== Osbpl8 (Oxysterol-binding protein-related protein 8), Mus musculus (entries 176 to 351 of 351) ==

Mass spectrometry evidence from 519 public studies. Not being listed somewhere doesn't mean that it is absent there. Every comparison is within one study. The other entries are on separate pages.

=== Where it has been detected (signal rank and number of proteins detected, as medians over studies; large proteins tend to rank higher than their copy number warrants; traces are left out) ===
• GT1-7 cells; no. 2400 of 3700 (1 study)
• E0771 cells; no. 3000 of 6000 (1 study)
• LLC cells; no. 2900 of 5500 (1 study)
• peritoneal macrophages; no. 3300 of 6800 (1 study)
• brown adipose tissue; no. 3100 of 6000 (4 studies, 2500 to 3600)
• embryonic fibroblasts; no. 3200 of 6500 (13 studies, middle half 2500 to 3500)
• dentate gyrus granule cell layer; no. 2500 of 3700 (1 study)
• microglia; no. 2900 of 5000 (5 studies, 550 to 3000)
• blood basophils; no. 2500 of 3700 (1 study)
• inhibitory forebrain neurons; no. 2600 of 3800 (1 study)
• hippocampal CA pyramidal cell layer; no. 2600 of 3800 (1 study)
• right atrium; no. 3100 of 5500 (2 studies, 3000 to 3200)
• B16 cells; no. 3100 of 5600 (1 study)
• pericytes; no. 3000 of 5000 (1 study)
• submandibular gland; no. 2600 of 3900 (1 study)
• neural stem cells; no. 3500 of 6500 (2 studies, 2000 to 4900)
• left atrium; no. 3100 of 5300 (2 studies, 3100 to 3200)
• tenocytes; no. 3400 of 6200 (1 study)
• sciatic nerve; no. 3700 of 7100 (2 studies, 3600 to 3700)
• left ventricle; no. 3100 of 4800 (5 studies, 1500 to 3700)
• thoracic aorta; no. 3900 of 7900 (1 study)
• gonadal adipose tissue; no. 3600 of 6400 (1 study)
• B16-F10 cells; no. 3900 of 7400 (1 study)
• stomach; no. 3900 of 7700 (3 studies, 3800 to 4100)
• ML-1 cells; no. 3800 of 7000 (1 study)
• adipose tissue; no. 3700 of 6500 (1 study)
• MutuDC cells; no. 3700 of 6400 (1 study)
• peritoneal exudate cells; no. 3100 of 4700 (1 study)
• ovary; no. 3800 of 6900 (2 studies, 2900 to 4700)
• cancer-associated fibroblasts; no. 3400 of 5500 (1 study)
• sperm; no. 3100 of 4600 (2 studies, 2800 to 3400)
• midbrain; no. 3300 of 5100 (1 study)
• Hepa 1-6 cells; no. 3800 of 6100 (2 studies, 2500 to 5100)
• calvarial osteoblasts; no. 3400 of 4800 (1 study)
• pancreatic cancer cells; no. 4200 of 7100 (1 study)
• primary myoblasts; no. 3800 of 6000 (1 study)
• MIN6 cells; no. 4700 of 8300 (1 study)
• anterior presomitic mesoderm; no. 4500 of 7500 (1 study)
• somites; no. 4600 of 7500 (1 study)
• colon; no. 4900 of 8200 (4 studies, 1300 to 5800)
• pluripotent stem cells; no. 4600 of 7000 (1 study)
• intestinal epithelial cells; no. 4800 of 7300 (1 study)
• muscle stem cells; no. 4700 of 6900 (1 study)

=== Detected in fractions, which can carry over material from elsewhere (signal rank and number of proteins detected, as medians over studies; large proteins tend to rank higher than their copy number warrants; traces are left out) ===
• bone marrow-derived macrophages, phagosomes; no. 170 of 2100 (1 study)
• kidney, integral membranes; no. 200 of 1700 (1 study)
• J774 macrophages, light membranes; no. 280 of 3100 (1 study)
• bone marrow-derived dendritic cells, phagosomes; no. 250 of 2300 (1 study)
• COPI vesicles; no. 120 of 560 (1 study)
• cerebral cortex, synaptoneurosomes; no. 660 of 8600 (1 study)
• bone marrow, membranes; no. 660 of 8500 (1 study)
• MH-S cells, extracellular vesicles; no. 550 of 4300 (1 study)
• neocortex, polysomes; no. 400 of 2000 (1 study)
• forebrain, integral membranes; no. 420 of 1900 (1 study)
• brain, membranes; no. 660 of 4300 (2 studies, 650 to 670)
• kidney, extracted fraction; no. 500 of 2300 (1 study)
• cortical neurons, membranes; no. 580 of 2100 (1 study)
• neocortex, 80S ribosomes; no. 610 of 2200 (1 study)
• lung, integral membranes; no. 610 of 2200 (1 study)
• striatum, synaptosomes; no. 1200 of 7800 (1 study)
• heart, membranes; no. 1100 of 4900 (1 study)
• cerebral cortex, synaptosomes; no. 1300 of 6400 (2 studies, 720 to 1900)
• hippocampus, synaptosomes; no. 1500 of 6400 (2 studies, 900 to 2200)
• gonadal white adipocytes, culture medium; no. 1600 of 6900 (1 study)
• C2C12 cells, nucleus; no. 1600 of 5800 (1 study)
• small intestinal epithelial cells, membranes; no. 1800 of 6400 (1 study)

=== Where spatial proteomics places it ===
• endoplasmic reticulum; cortical neurons

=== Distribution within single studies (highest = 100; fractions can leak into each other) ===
• kidney 100, brain 46, liver 31
• kidney 100, thymus 96, lung 36, spleen 32
• MII oocytes 100, late 1-cell embryo 93, late 2-cell embryo 87, 4-cell embryo 83, down to morula 45
• BV-2 cells 100, cultured microglia 61, microglia 9
• brain 100, spleen 89, kidney 86, bone marrow 85, down to large intestine 20
• dorsal root ganglion 100, dorsal spinal cord 84, sciatic nerve 38, paw skin 36
• fractions of neural stem cells: nucleus 100, whole 59, cytosol 20
• fractions of 4T1 cells: blebbisomes 100, large extracellular vesicles 96, 2800 g pellet 78, small extracellular vesicles 25, down to motile vesicles 25

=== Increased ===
• anti-IgM (40 h) vs naive, in B cells purified from lymph nodes of adult C57BL/6 mice: 1.6-fold (n=3)
• PD0325901 only (CHIR99021 withdrawn) for 3 days vs 2iL, in mouse E14Tg2a embryonic stem cells: 1.5-fold (n=3)
• 8 weeks high-fat diet vs 8 weeks regular chow, in epididymal visceral white adipose tissue of mice: 3.4-fold (n=5)
• 4 weeks high-fat diet then 4 weeks chow vs 8 weeks regular chow, in epididymal visceral white adipose tissue of mice: 3.9-fold (n=5)
• Ctu1 knockout vs control, both with 50 nM rapamycin, in mouse EPP2 pancreatic cancer cells with doxycycline-induced Cas9: 1.6-fold (n=5)
• Elp3 knockout vs control, both with 50 nM rapamycin, in mouse EPP2 pancreatic cancer cells with doxycycline-induced Cas9: 1.7-fold (n=5)
• Mycobacterium tuberculosis infection (MOI 5, 24 h) vs uninfected, in J774.2 mouse macrophage cells: 1.8-fold (n=3)
• 4 weeks vs 1 week of age, in kidney of C57BL/6J mice: 2-fold (n=10)
• LPS plus insulin vs saline control, in lung of adult male C57BL/6 mice: quantified only in LPS + insulin (n=3)
• osmotic stress (sucrose 450 mosm/L, 24 h) vs control medium, both mock transfected, in mouse embryonic fibroblast (MEF) cells: 2.7-fold (n=5)
• APP NL-G-F knock-in vs wild type, 12 months old, in CD11b-positive microglia isolated from cerebrum of mice: 1.7-fold (n=3)
• CpG vs mock, in MutuDC dendritic cell line from mouse: 1.7-fold (n=3)
• E15.5 vs E14, in neocortex lysate of CD-1 mice: 2.2-fold (n=3)
• postnatal day 5 vs day 2, in oocytes isolated from mouse ovaries: 7.2-fold (n=6)
• postnatal day 10 vs day 5, in oocytes isolated from mouse ovaries: 1.8-fold (n=6)
• postnatal day 15 vs day 10, in oocytes isolated from mouse ovaries: 1.6-fold (n=6)
• 24 h 2D culture of primary hepatocytes vs whole liver, in primary hepatocytes isolated from liver of adult male C57BL/6NTac mice and 2D-cultured vs liver of adult male C57BL/6NTac mice: 2.1-fold (n=8)
• Ube2h conditional knockout (Vav1-Cre) vs wild type, in sorted blood reticulocytes of mice: 1.3-fold (n=3)
• Maea conditional knockout (Vav1-Cre) vs wild type, in sorted blood reticulocytes of mice: 1.4-fold (n=2)
• zygotene vs leptotene spermatocytes, in sorted male germ cells from mouse testis: 2-fold (n=3)
• human aromatase overexpression (AROM+) vs wild type, in testis of 11-month-old male mice: 1.5-fold (n=3)
• Mov10l1 conditional knockout vs littermate control, in testes of adult mice: 1.5-fold (n=5)

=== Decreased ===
• activated vs naive, in primary B cells from mouse lymph nodes: 1.7-fold (n=3)
• blastocyst vs full-grown oocyte, in blastocysts from C57BL/6J female x PWK/PhJ male mice, cultured in vitro from 8-cell embryos vs full-grown oocytes of C57BL/6J female mice: 1.7-fold (n=2)
• Igf2 GGCT motif deletion vs wild type, in C2C12 mouse myoblast cell lysates: 1.7-fold
• 48 h vs 0 h, in mouse embryonic stem cell-derived gastruloids: 1.6-fold (n=3)
• 72 h vs 0 h, in mouse embryonic stem cell-derived gastruloids: 1.9-fold (n=3)
• heterozygous Chchd10 mutant knock-in vs wild type, in heart tissue of mice: 1.3-fold (n=4)
• Rbm20 P635L knock-in vs wild type, in NP-40 soluble fraction of left ventricles of 14-17 week old mice: 1.5-fold (n=6)
• Pam3CSK4 priming then transfected Kdo2-lipid A vs untreated, in immortalized bone-marrow-derived macrophages from mice: 2-fold (n=3)
• Pam3CSK4 priming then transfected lipid IVa vs untreated, in immortalized bone-marrow-derived macrophages from mice: 3.9-fold (n=3)
• LPS (24 h) vs untreated, in immortalized mouse macrophages (wild type): 1.6-fold (n=3)
• differentiated enterocyte-like state (Wnt inhibition with IWP-2) vs crypt-like state (Wnt stimulation with CHIR99021), in mini-gut organoids grown from mouse Lgr5+ intestinal stem cells in Matrigel: 1.7-fold (n=3)
• differentiated (Wnt inhibition, IWP-2) vs crypt-like (Wnt stimulation, CHIR99021), in mini-gut organoids grown in Matrigel from mouse Lgr5+ intestinal stem cells: 1.6-fold (n=3)
• unilateral ureteral obstruction vs sham operation, in kidney of adult mice: 3.8-fold (n=5)
• 4F mini-oocytes (day 21) vs in vivo fully grown oocytes, in oocyte-like cells (mini-oocytes) induced in culture from mouse embryonic stem cells vs fully grown oocytes collected from ovaries of mice: 3.5-fold (n=3)
• 8F mini-oocytes (day 21) vs in vivo fully grown oocytes, in oocyte-like cells (mini-oocytes) induced in culture from mouse embryonic stem cells vs fully grown oocytes collected from ovaries of mice: 2.7-fold (n=3)
• monocytic MDSC vs TAM, in purified monocytic myeloid-derived suppressor cells differentiated ex vivo from bone marrow of C57BL/6 mice vs ex vivo differentiated bone marrow-derived myeloid cells of C57BL/6 mice cultured in B16F0-MCSF conditioned medium: 3-fold (n=3)
• rod-specific Vhl knockout vs control, in photoreceptor segments of retinas from 2.5-month-old mice: 2.5-fold (n=6)

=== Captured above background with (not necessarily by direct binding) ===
• TurboID-expressing cells vs untransduced cells, both with biotin and PBS, in streptavidin pull-downs of biotinylated proteins from BV-2 mouse microglia expressing TurboID alone vs streptavidin pull-downs of biotinylated proteins from untransduced BV-2 mouse microglia: 3.9-fold (n=3)

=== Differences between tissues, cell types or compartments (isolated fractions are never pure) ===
• MoVes vs large EVs, in extracellular vesicles from mouse 4T1 breast cancer cells: 4.1-fold lower (n=3)
• cerebellum vs hippocampus, males, in Mus musculus synaptic membranes: 1.7-fold lower (n=4)
• cerebellum vs frontal cortex, in Mus musculus: 1.9-fold lower (n=8)
• cTECs vs mTECs, in Mus musculus: 1.3-fold higher (n=3)
• kidney vs brain, in Mus musculus: 2.2-fold higher (n=2)
• kidney vs brain, in Mus musculus: 1.4-fold higher (n=2)
• kidney vs liver, ZT4, in Mus musculus nuclear extract: 1.8-fold higher (n=3)
• kidney vs liver, ZT7, in Mus musculus nuclear extract: 2.6-fold higher (n=3)
• kidney vs liver, ZT10, in Mus musculus nuclear extract: 3.1-fold higher (n=3)
• liver vs brain, in Mus musculus: 1.5-fold lower (n=2)
• lung vs kidney, in Mus musculus: 3.1-fold lower (n=3)
• nucleus vs whole cell input, in mouse neural stem cells: 1.7-fold higher (n=4)
• nucleus vs cytosol, in mouse neural stem cells: 4.4-fold higher (n=4)
• sorted mast cells vs total peritoneal exudate cells, in Mus musculus: 12-fold higher (n=6)
• pDC vs cDC1, in Mus musculus: 1.7-fold higher (n=4)
• preCFU-E vs preMegE, both wild type, in Mus musculus: 1.7-fold lower (n=3)
• thymus vs spleen, in Mus musculus: 2.6-fold higher (n=3)

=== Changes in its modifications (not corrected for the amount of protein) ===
• S13 phosphorylation (B9EJ86): high KCl (56 mM, 5 min) vs low KCl (5.6 mM, 5 min), in cultured hippocampal neurons from mouse embryos (DIV21): 1.4-fold lower (n=4)
• S14 phosphorylation (B9EJ86): high KCl (56 mM, 5 min) vs low KCl (5.6 mM, 5 min), in cultured hippocampal neurons from mouse embryos (DIV21): 1.3-fold lower (n=4)
• S305 phosphorylation (B9EJ86): human ULK1 re-expression vs vector control, both starved in HBSS, in ULK1/ULK2 double knockout mouse embryonic fibroblasts: 2.5-fold higher (n=5)
• S314 phosphorylation (B9EJ86): day 3 vs day 1 after plating, wild-type Erk1, in mouse NIH3T3 cell clones stably expressing human Erk1: 5-fold lower (n=3)
• S314 phosphorylation (B9EJ86): day 3 vs day 1 after plating, Erk1 R84H, in mouse NIH3T3 cell clones stably expressing human Erk1: 3.3-fold lower (n=3)
• S328 phosphorylation (B9EJ86): JAK2 V617F vs wild-type JAK2, both untreated, in mouse Ba/F3 pro-B cells expressing JAK2: 5.8-fold lower (n=4)
• S328 phosphorylation (B9EJ86): EPO vs untreated, wild-type JAK2, in mouse Ba/F3 pro-B cells expressing JAK2: 1.9-fold lower (n=4)
• S328 phosphorylation (B9EJ86): Ybx1 shRNA knockdown vs non-targeting shRNA, in mouse Ba/F3 pro-B cells expressing JAK2 V617F: 2.4-fold lower (n=4)
• S328 phosphorylation (B9EJ86): 5 min of epiblast-like cell induction vs untreated, in mouse embryonic stem cells (E14TG2a) differentiated towards epiblast-like cells: 3.6-fold higher (n=4)
• S328 phosphorylation (B9EJ86): 30 min of epiblast-like cell induction vs untreated, in mouse embryonic stem cells (E14TG2a) differentiated towards epiblast-like cells: 4.1-fold higher (n=4)
• S328 phosphorylation (B9EJ86): 1 h of epiblast-like cell induction vs untreated, in mouse embryonic stem cells (E14TG2a) differentiated towards epiblast-like cells: 3.6-fold higher (n=4)
• S328 phosphorylation (B9EJ86): 24 h of epiblast-like cell induction vs untreated, in mouse embryonic stem cells (E14TG2a) differentiated towards epiblast-like cells: 4.3-fold higher (n=4)
• S328 phosphorylation (B9EJ86): 72 h of epiblast-like cell induction vs untreated, in mouse embryonic stem cells (E14TG2a) differentiated towards epiblast-like cells: 3.5-fold higher (n=4)
• S328 phosphorylation (B9EJ86): high KCl (56 mM, 5 min) vs low KCl (5.6 mM, 5 min), in cultured hippocampal neurons from mouse embryos (DIV21): 1.4-fold higher (n=4)
• S328 and/or S331 phosphorylation (B9EJ86): dexamethasone vs untreated, both insulin-stimulated, in mouse 3T3-L1 adipocytes differentiated in culture: 1.6-fold lower (n=4)
• S328 and/or S331 phosphorylation (B9EJ86): dexamethasone vs untreated, both unstimulated, in mouse 3T3-L1 adipocytes differentiated in culture: 1.8-fold lower (n=4)
• S331 phosphorylation (B9EJ86): JAK2 V617F vs wild-type JAK2, both untreated, in mouse Ba/F3 pro-B cells expressing JAK2: 5.4-fold lower (n=4)
• S331 phosphorylation (B9EJ86): EPO vs untreated, wild-type JAK2, in mouse Ba/F3 pro-B cells expressing JAK2: 1.8-fold lower (n=4)
• S331 phosphorylation (B9EJ86): Ybx1 shRNA knockdown vs non-targeting shRNA, in mouse Ba/F3 pro-B cells expressing JAK2 V617F: 2.3-fold lower (n=4)
• S331 phosphorylation (B9EJ86): 30 min of epiblast-like cell induction vs untreated, in mouse embryonic stem cells (E14TG2a) differentiated towards epiblast-like cells: 3.7-fold higher (n=4)
• S331 phosphorylation (B9EJ86): 24 h of epiblast-like cell induction vs untreated, in mouse embryonic stem cells (E14TG2a) differentiated towards epiblast-like cells: 4.3-fold higher (n=4)
• S331 phosphorylation (B9EJ86): 72 h of epiblast-like cell induction vs untreated, in mouse embryonic stem cells (E14TG2a) differentiated towards epiblast-like cells: 3.4-fold higher (n=4)
• S342 phosphorylation (B9EJ86): dexamethasone vs untreated, both insulin-stimulated, in mouse 3T3-L1 adipocytes differentiated in culture: 1.9-fold lower (n=4)
• S342 phosphorylation (B9EJ86): dexamethasone vs untreated, both unstimulated, in mouse 3T3-L1 adipocytes differentiated in culture: 2.1-fold lower (n=4)
• S342 phosphorylation (B9EJ86): EPO vs untreated, wild-type JAK2, in mouse Ba/F3 pro-B cells expressing JAK2: 2.2-fold higher (n=4)
• S342 phosphorylation (B9EJ86): ruxolitinib and EPO vs EPO alone, wild-type JAK2, in mouse Ba/F3 pro-B cells expressing JAK2: 2.6-fold lower (n=4)
• S342 phosphorylation (B9EJ86): pilocarpine-induced status epilepticus vs mock treatment, both 4 h after, diazepam given to both, in hippocampus of adult male C57BL/6N mice: 1.4-fold higher (n=4)
• S342 phosphorylation (B9EJ86): 450 mOsm/l medium vs 350 mOsm/l control, both at 37 °C, in quiescent primary lung fibroblasts from mice, grown to confluence in culture: 1.6-fold lower (n=2)
• S353 phosphorylation (B9EJ86): JAK2 V617F vs wild-type JAK2, both untreated, in mouse Ba/F3 pro-B cells expressing JAK2: 2.2-fold lower (n=4)
• S65 phosphorylation (B9EJ86): JAK2 V617F vs wild-type JAK2, both untreated, in mouse Ba/F3 pro-B cells expressing JAK2: 2.4-fold lower (n=4)
• S68 phosphorylation (B9EJ86): JAK2 V617F vs wild-type JAK2, both untreated, in mouse Ba/F3 pro-B cells expressing JAK2: 3.7-fold lower (n=4)
• S71 phosphorylation (B9EJ86): JAK2 V617F vs wild-type JAK2, both untreated, in mouse Ba/F3 pro-B cells expressing JAK2: 4.5-fold lower (n=4)
• S799 phosphorylation (B9EJ86): 32 °C vs 37 °C, both in 350 mOsm/l medium, in quiescent primary lung fibroblasts from mice, grown to confluence in culture: 2.5-fold higher (n=2)
• S807 phosphorylation (B9EJ86): 32 °C vs 37 °C, both in 350 mOsm/l medium, in quiescent primary lung fibroblasts from mice, grown to confluence in culture: 1.6-fold higher (n=2)
• S807 and/or S808 and/or S810 phosphorylation (B9EJ86): ErbB2 knock-in with ERRα knockout vs wild type, in hearts of 15-week-old male FVB mice: 2.3-fold lower (n=5)
• S808 phosphorylation (B9EJ86): TrkC D240A;D242A knock-in vs wild type, in cortex of 4-6 week-old mice: 1.3-fold lower (n=4)
• S810 phosphorylation (B9EJ86): ruxolitinib and EPO vs EPO alone, wild-type JAK2, in mouse Ba/F3 pro-B cells expressing JAK2: 3.5-fold lower (n=4)
• S99 phosphorylation (B9EJ86): high KCl (56 mM, 5 min) vs low KCl (5.6 mM, 5 min), in cultured hippocampal neurons from mouse embryos (DIV21): 1.5-fold lower (n=4)
• T39 phosphorylation (B9EJ86): high KCl (56 mM, 5 min) vs low KCl (5.6 mM, 5 min), in cultured hippocampal neurons from mouse embryos (DIV21): 2.3-fold lower (n=4)
• T39 phosphorylation (B9EJ86): pilocarpine-induced status epilepticus vs mock treatment, both 4 h after, diazepam given to both, in hippocampus of adult male C57BL/6N mice: 1.3-fold lower (n=4)
• T39 phosphorylation (B9EJ86): day 3 vs day 1 after plating, wild-type Erk1, in mouse NIH3T3 cell clones stably expressing human Erk1: 4-fold lower (n=3)
• T39 phosphorylation (B9EJ86): day 3 vs day 1 after plating, Erk1 R84H, in mouse NIH3T3 cell clones stably expressing human Erk1: 3-fold lower (n=3)
• T54 phosphorylation (B9EJ86): high KCl (56 mM, 5 min) vs low KCl (5.6 mM, 5 min), in cultured hippocampal neurons from mouse embryos (DIV21): 2.5-fold lower (n=4)
• T774 phosphorylation (B9EJ86): long-acting glucagon analogue vs vehicle, chow diet, in liver of mice: 6.1-fold lower (n=4)
• T774 phosphorylation (B9EJ86): long-acting glucagon analogue vs vehicle, wild type on high-fat diet, in liver of mice: 2.7-fold lower (n=4)